## Bacteroides thetaiotaomicron BT_3604, SusC homolog [Q8A1Q5]

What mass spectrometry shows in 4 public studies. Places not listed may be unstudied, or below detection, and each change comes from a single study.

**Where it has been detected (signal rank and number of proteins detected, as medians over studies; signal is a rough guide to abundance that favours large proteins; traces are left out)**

• cultured cells | no. 1000 of 1500 (1 study)

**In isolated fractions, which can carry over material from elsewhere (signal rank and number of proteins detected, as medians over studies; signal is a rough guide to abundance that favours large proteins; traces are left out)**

• cultured cells, membranes | no. 700 of 3200 (1 study)

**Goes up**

• outer membrane vesicles from cultures of Bacteroides thetaiotaomicron VPI-5482; glucose-6-phosphate dehydrogenase (BT1221) deletion vs wild type: 2.7x (n=5)
• whole cells of Bacteroides thetaiotaomicron VPI-5482; ppGpp0 in rokA deletion vs rokA deletion alone: 2.1x (n=5)
• whole cells of Bacteroides thetaiotaomicron VPI-5482; rokA deletion in ppGpp0 background vs ppGpp0 alone: 2.6x (n=6)

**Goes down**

• total membrane fraction of Bacteroides thetaiotaomicron VPI-5482 cultured anaerobically in rich medium; bamH deletion vs wild type: 3.8x (n=3)
• whole cells of Bacteroides thetaiotaomicron VPI-5482; rokA (glucokinase) deletion vs wild type: 2.3x (n=5)